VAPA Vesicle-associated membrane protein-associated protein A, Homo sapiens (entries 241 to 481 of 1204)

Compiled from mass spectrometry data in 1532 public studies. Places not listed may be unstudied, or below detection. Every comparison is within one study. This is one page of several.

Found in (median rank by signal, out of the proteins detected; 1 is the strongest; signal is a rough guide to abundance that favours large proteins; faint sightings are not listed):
* HCT-15 cells [#560 of 5900 (2 studies, 320 to 790)]
* LP-1 cells [#660 of 8100 (1 study)]
* intracellular in epithelial cells (Pseudomonas aeruginosa with Homo sapiens) [#480 of 4200 (1 study)]
* CA1 region of hippocampus [#530 of 5300 (1 study)]
* BT-474 cells [#560 of 5800 (4 studies, 160 to 980)]
* muscle-tendon tissue [#400 of 3000 (1 study)]
* DKFZ-BT66 cells [#560 of 5700 (1 study)]
* RS4;11 cells [#560 of 5800 (1 study)]
* bone marrow [#460 of 3800 (2 studies, 400 to 510)]
* BxPC-3 cells [#430 of 3300 (3 studies, 420 to 530)]
* HFF-1 cells [#510 of 4700 (4 studies, 280 to 570)]
* fibroblasts [#560 of 5700 (6 studies, 320 to 680)]
* HGEK-16 gingival keratinocytes [#410 of 3100 (1 study)]
* MEG-01 cells [#630 of 7300 (2 studies, 540 to 730)]
* HFFF-TERT fibroblasts (Homo sapiens with Vaccinia virus) [#620 of 6900 (2 studies, 570 to 670)]
* SK-OV-3 cells [#490 of 4400 (4 studies, 420 to 640)]
* dermal fibroblasts [#540 of 5300 (10 studies, middle half 440 to 700)]
* pancreatic cancer cell lines [#440 of 3500 (1 study)]
* HFFF-TERT fibroblasts [#620 of 6900 (2 studies, 590 to 650)]
* A549 cells (Homo sapiens with Influenza A virus) [#630 of 7100 (4 studies, 380 to 990)]
* Huh7 cells (Homo sapiens with Dengue virus) [#320 of 1800 (1 study)]
* tonsil [#530 of 5000 (1 study)]
* BPH1 cells [#300 of 1600 (1 study)]
* U251 cells [#560 of 5400 (3 studies, 510 to 580)]
* ACH-3P cells [#380 of 2600 (1 study)]
* monocyte-derived mature dendritic cells [#470 of 3900 (1 study)]
* SK-HEP-1 cells [#460 of 3600 (1 study)]
* OCI-AML2 cells [#550 of 5200 (2 studies, 480 to 620)]
* ovarian tumor [#650 of 7300 (3 studies, 610 to 740)]
* temporal cortex [#530 of 4800 (2 studies, 420 to 630)]
* SK-MEL-147 cells [#680 of 8000 (1 study)]
* HCT116 cells [#560 of 5300 (33 studies, middle half 450 to 710)]
* germinal vesicle oocytes [#600 of 6000 (1 study)]
* HLE-B3 cells [#520 of 4600 (1 study)]
* C-28/I2 cells [#480 of 3800 (1 study)]
* blood platelets [#340 of 1900 (3 studies, 320 to 660)]
* jejunal enterocytes [#610 of 6200 (1 study)]
* Caco-2 cells (Homo sapiens with Severe acute respiratory syndrome coronavirus 2) [#560 of 5100 (4 studies, 340 to 750)]
* A549 cells [#620 of 6200 (32 studies, middle half 550 to 760)]
* monocyte-derived dendritic cells [#360 of 2100 (1 study)]
* OSU-CLL cells [#230 of 840 (1 study)]
* OCI-AML5 cells [#610 of 5900 (1 study)]
* synovial fibroblasts [#510 of 4100 (2 studies, 420 to 590)]
* SW620 cells [#560 of 5000 (6 studies, 500 to 1600)]
* VCaP cells [#630 of 6300 (2 studies, 480 to 780)]
* Huh7 cells (Homo sapiens with Poliovirus) [#340 of 1800 (1 study)]
* CD8+ CAR-T cells [#640 of 6400 (1 study)]
* monocyte-derived mature dendritic cells (Homo sapiens with Human alphaherpesvirus 2) [#500 of 3900 (1 study)]
* EOL-1 cells [#620 of 5900 (1 study)]
* sensorimotor cortex [#460 of 3200 (1 study)]
* kidney organoids [#500 of 3800 (2 studies, 420 to 590)]
* BJ-5ta cells [#650 of 6400 (1 study)]
* HGEK-16 gingival keratinocytes (Homo sapiens with Aggregatibacter aphrophilus with Aggregatibacter actinomycetemcomitans) [#470 of 3300 (1 study)]
* Panc-1 cells [#610 of 5600 (8 studies, middle half 460 to 730)]
* 22Rv1 cells [#580 of 5100 (9 studies, middle half 200 to 860)]
* monocyte-derived mature dendritic cells (Homo sapiens with Human alphaherpesvirus 1) [#510 of 3900 (1 study)]
* cancer-associated fibroblasts [#670 of 6700 (2 studies, 640 to 700)]
* iPSC-derived cardiomyocytes [#560 of 4600 (8 studies, middle half 390 to 860)]
* MIA PaCa-2 cells [#590 of 5100 (11 studies, middle half 460 to 840)]
* glioblastoma cells [#500 of 3600 (7 studies, 370 to 1200)]
* peripheral blood leukemia cells [#620 of 5600 (3 studies, 580 to 850)]
* left atrium [#600 of 5300 (1 study)]
* KG-1 cells [#650 of 6000 (1 study)]
* MCF10A cells [#560 of 4500 (10 studies, middle half 480 to 1100)]
* A673 cells [#640 of 5900 (2 studies, 460 to 820)]
* cytotrophoblast progenitor cells [#450 of 2900 (1 study)]
* mature monocyte-derived dendritic cells (Homo sapiens with human herpesvirus 2) [#520 of 3800 (1 study)]
* retinal pigment epithelium [#710 of 7100 (1 study)]
* D283 Med cells [#820 of 9600 (1 study)]
* 293T cells (Homo sapiens with Severe acute respiratory syndrome coronavirus 2) [#740 of 7600 (1 study)]
* KM12SM cells [#690 of 6700 (1 study)]
* hepatocyte-like cells [#480 of 3300 (1 study)]
* middle temporal gyrus [#480 of 3200 (1 study)]
* SK-MEL-2 cells [#690 of 6600 (1 study)]
* tumor pericytes [#640 of 5600 (1 study)]
* THP-1 cells [#580 of 4600 (18 studies, middle half 460 to 800)]
* BT40 cells [#580 of 4600 (1 study)]
* left ventricle [#600 of 5000 (5 studies, 360 to 730)]
* iPSC-derived neurons [#700 of 6800 (6 studies, 210 to 770)]
* iPSC-derived endothelial cells [#700 of 6700 (1 study)]
* SiHa cells (Homo sapiens with Human papillomavirus type 16) [#540 of 3900 (1 study)]
* right atrial appendage [#540 of 3900 (1 study)]
* MV4-11 cells [#680 of 6300 (6 studies, 390 to 1700)]
* RPMI-8226 cells [#600 of 4900 (3 studies, 550 to 780)]
* SK-MEL-28 cells [#720 of 7000 (2 studies, 480 to 950)]
* NB4 cells [#600 of 4900 (2 studies, 490 to 720)]
* HFFF2 cells (Homo sapiens with Human betaherpesvirus 5) [#710 of 6800 (1 study)]
* hippocampus [#560 of 4100 (4 studies, 510 to 800)]
* skeletal muscle fibers [#400 of 2200 (7 studies, 250 to 780)]
* HepAD38 cells [#570 of 4400 (1 study)]
* A549 cells (Homo sapiens with Severe acute respiratory syndrome coronavirus 2) [#550 of 4100 (4 studies, 480 to 760)]
* ARPE-19 cells [#700 of 6600 (2 studies, 620 to 790)]
* ABC-1 cells [#500 of 3300 (1 study)]
* BEAS-2B cells [#630 of 5100 (2 studies, 420 to 830)]
* skin tumor [#700 of 6500 (1 study)]
* breast cell lines [#420 of 2300 (1 study)]
* H1688 cells [#410 of 2200 (1 study)]
* mature monocyte-derived dendritic cells [#540 of 3800 (1 study)]
* colon goblet cells [#720 of 6800 (1 study)]
* U-87 MG cells [#630 of 5200 (4 studies, 460 to 1300)]
* WI-38 cells [#440 of 2500 (1 study)]
* EA.hy926 cells [#780 of 7900 (2 studies, 730 to 840)]
* differentiated neural progenitor cells [#680 of 5900 (1 study)]
* placenta [#400 of 2000 (2 studies, 270 to 520)]
* keratinocytes [#560 of 4100 (6 studies, 300 to 740)]
* U2OS cells [#620 of 4800 (20 studies, middle half 390 to 770)]
* Expi293F cells [#520 of 3400 (1 study)]
* infected red blood cells (Plasmodium falciparum with Homo sapiens) [#390 of 1900 (1 study)]
* THP-1 macrophages [#560 of 4000 (10 studies, middle half 430 to 640)]
* amniotic fluid cells [#460 of 2700 (1 study)]
* exocrine pancreas [#680 of 5800 (2 studies, 600 to 760)]
* CHLA-266 cells [#470 of 2700 (1 study)]
* mature monocyte-derived dendritic cells (Homo sapiens with human herpesvirus 1) [#550 of 3800 (1 study)]
* MDA-MB-231 cells [#580 of 4100 (40 studies, middle half 400 to 770)]
* A2780 cells [#770 of 7300 (3 studies, 730 to 2900)]
* SU.86.86 cells [#800 of 7900 (1 study)]
* HaCaT cells (Homo sapiens with Human alphaherpesvirus 1) [#690 of 5800 (1 study)]
* foreskin fibroblasts [#490 of 3000 (3 studies, 290 to 1000)]
* Caco-2 cells [#630 of 4900 (6 studies, 540 to 3500)]
* coronary artery smooth muscle cells [#550 of 3600 (2 studies, 470 to 620)]
* HPAF-II cells [#470 of 2700 (3 studies, 110 to 670)]
* KCNR cells [#850 of 8700 (1 study)]
* adipocytes [#560 of 3700 (2 studies, 400 to 720)]
* cerebellum [#560 of 3700 (5 studies, 190 to 920)]
* placental villi [#520 of 3200 (1 study)]
* myoblasts (Homo sapiens with Zika virus) [#530 of 3300 (1 study)]
* CD34+ hematopoietic stem/progenitor cells [#770 of 7000 (1 study)]
* A549 cells (Homo sapiens with Human adenovirus C serotype 5) [#690 of 5600 (1 study)]
* umbilical vein endothelial cells [#600 of 4100 (6 studies, 380 to 900)]
* skin-derived mast cells [#590 of 4100 (1 study)]
* cardiac organoids [#670 of 5200 (2 studies, 630 to 720)]
* cortical plate [#470 of 2600 (1 study)]
* H4 neuroglioma cells [#550 of 3500 (1 study)]
* glioblastoma tumor [#520 of 3100 (1 study)]
* brain [#630 of 4500 (4 studies, 370 to 1100)]
* WM239A cells [#800 of 7200 (1 study)]
* testicular peritubular cells [#480 of 2600 (2 studies, 470 to 490)]
* MO3.13 cells [#390 of 1700 (3 studies, 330 to 1200)]
* MCF7 cells [#620 of 4200 (33 studies, middle half 430 to 880)]
* WPMY-1 cells [#530 of 3100 (1 study)]
* primary hepatocytes [#670 of 4900 (3 studies, 650 to 1200)]
* Huh7 xenograft tumor (Homo sapiens with Mus musculus) [#630 of 4400 (1 study)]
* epidermal keratinocytes [#520 of 2900 (3 studies, 270 to 840)]
* DLD-1 cells [#590 of 3800 (9 studies, middle half 490 to 690)]
* HBEC3-KT cells [#650 of 4600 (1 study)]
* HUVEC [#750 of 6000 (7 studies, 330 to 950)]
* SNU-387 cells [#770 of 6300 (2 studies, 270 to 1300)]
* adrenal medulla [#480 of 2400 (1 study)]
* bone marrow stromal cells [#510 of 2800 (2 studies, 320 to 710)]
* 1BR3-hTERT cells [#830 of 7400 (1 study)]
* LN-18 cells [#460 of 2300 (1 study)]
* substantia nigra [#690 of 5000 (2 studies, 610 to 760)]
* cerebral organoids [#710 of 5400 (9 studies, middle half 520 to 950)]
* trophectoderm-like cells [#900 of 8600 (1 study)]
* bronchial epithelial cells [#590 of 3700 (3 studies, 250 to 640)]
* myotubes [#490 of 2500 (3 studies, 380 to 660)]
* HEK293 cells [#720 of 5500 (50 studies, middle half 520 to 950)]
* colon organoids [#720 of 5400 (2 studies, 640 to 790)]
* RERF-LC-KJ cells [#560 of 3300 (1 study)]
* organotypic epidermis [#800 of 6700 (1 study)]
* craniopharyngioma [#590 of 3600 (1 study)]
* thymus [#540 of 3100 (1 study)]
* liver metastasis [#830 of 7000 (1 study)]
* mesenchymal stem cells [#680 of 4800 (4 studies, 440 to 810)]
* 2102Ep cells [#560 of 3200 (1 study)]
* dermal lymphatic endothelial cells [#670 of 4600 (1 study)]
* lentoid bodies [#920 of 8700 (1 study)]
* HaCaT cells [#690 of 4900 (6 studies, 190 to 850)]
* K029A cells [#810 of 6600 (1 study)]
* SCaBER cells [#730 of 5400 (1 study)]
* LS174T cells [#680 of 4700 (2 studies, 370 to 1000)]
* Flp-In T-REx 293 cells [#910 of 8300 (1 study)]
* SCC61 cells [#580 of 3300 (1 study)]
* PL45 cells [#500 of 2500 (1 study)]
* embryonic stem cells [#840 of 7100 (6 studies, 620 to 1300)]
* iPSC-derived neural cells [#910 of 8300 (1 study)]
* Huh7 cells (Homo sapiens with Zika virus) [#430 of 1800 (1 study)]
* air-liquid interface bronchial epithelial cultures (Homo sapiens with Rhinovirus C) [#440 of 1900 (1 study)]
* H4 cells [#720 of 5100 (1 study)]
* iPSC-derived retinal pigment epithelium [#880 of 7600 (1 study)]
* cervical squamous cell carcinoma cells [#800 of 6300 (1 study)]
* AML blasts [#770 of 5800 (2 studies, 580 to 950)]
* DKFZ-BT40 cells [#760 of 5600 (1 study)]
* 1411H cells [#460 of 2100 (1 study)]
* SNU-C5 cells (Homo sapiens with Escherichia coli) [#970 of 9100 (1 study)]
* GP2d cells [#800 of 6200 (1 study)]
* peripheral blood AML blasts [#760 of 5500 (1 study)]
* NCI-H1975 cells [#760 of 5500 (2 studies, 470 to 1100)]
* HT-1080 cells [#700 of 4600 (4 studies, 430 to 860)]
* skin mast cells [#560 of 2900 (1 study)]
* CD34+ bone marrow cells [#660 of 4100 (1 study)]
* BT-549 cells [#790 of 5900 (4 studies, 540 to 2300)]
* iPSC-derived cardiomyocyte differentiation culture [#680 of 4400 (1 study)]
* stratum corneum [#620 of 3500 (1 study)]
* HFFF2 cells [#850 of 6700 (1 study)]
* ileum [#620 of 3500 (1 study)]
* MRC-5 cells [#620 of 3500 (3 studies, 340 to 740)]
* CD4+ T cells [#750 of 5200 (4 studies, 250 to 1100)]
* tumor-associated macrophages [#710 of 4700 (2 studies, 450 to 980)]
* KM12L4a cells [#780 of 5600 (1 study)]
* colon cancer cells [#820 of 6100 (1 study)]
* rectal cancer [#660 of 4000 (1 study)]
* head and neck squamous cell carcinoma tumor [#1000 of 9200 (1 study)]
* MOLT-4 cells [#780 of 5600 (2 studies, 520 to 1100)]
* 293T cells [#770 of 5400 (2 studies, 690 to 850)]
* pleura [#780 of 5500 (1 study)]
* sperm [#540 of 2600 (9 studies, middle half 330 to 650)]
* trophectoderm stem cells [#580 of 3000 (1 study)]
* Huh-7 Lunet cells [#550 of 2700 (1 study)]
* ovarian clear cell carcinoma cells [#820 of 6100 (1 study)]
* PNT1A cells [#770 of 5300 (1 study)]
* iPSC-derived dopaminergic neurons [#990 of 8800 (1 study)]
* pancreatic stellate cells [#560 of 2800 (2 studies, 420 to 690)]
* NCI-H2030 cells [#800 of 5600 (2 studies, 650 to 950)]
* pancreatic ductal adenocarcinoma cells [#400 of 1400 (1 study)]
* pancreas [#640 of 3600 (6 studies, 480 to 1800)]
* JeKo-1 cells [#790 of 5500 (1 study)]
* podocytes [#550 of 2700 (2 studies, 460 to 640)]
* SNU-C5 cells [#950 of 8000 (1 study)]
* KM12C cells [#880 of 6800 (1 study)]
* RKO cells [#780 of 5200 (9 studies, middle half 590 to 1000)]
* brain microvascular endothelial cells [#750 of 4900 (5 studies, 300 to 810)]
* skin fibroblasts [#690 of 4100 (9 studies, middle half 590 to 880)]
* lung microvascular endothelial cells [#730 of 4600 (1 study)]
* retina [#690 of 4100 (2 studies, 680 to 700)]
* SD-1 cells [#820 of 5700 (1 study)]
* SeAx cells [#640 of 3500 (1 study)]
* cerebellar cortex [#420 of 1500 (1 study)]
* Kasumi-1 cells [#730 of 4500 (3 studies, 530 to 1500)]
* medulloblastoma [#960 of 7700 (2 studies, 720 to 1200)]
* esophagus [#640 of 3400 (5 studies, 530 to 810)]
* ReN-derived astrocytes [#530 of 2300 (1 study)]
* prefrontal cortex [#450 of 1600 (3 studies, 390 to 470)]
* Ramos cells [#740 of 4500 (5 studies, 480 to 1000)]
* transplanted colon organoids [#760 of 4700 (1 study)]
* endothelial cells [#730 of 4300 (1 study)]
* skin organoid epidermis [#930 of 7100 (1 study)]
* IMR-90 cells [#960 of 7500 (1 study)]
* jejunal mucosa [#890 of 6400 (1 study)]
* coronary artery endothelial cells [#700 of 3900 (4 studies, 520 to 1600)]
* glioblastoma stem cells [#610 of 2900 (2 studies, 360 to 850)]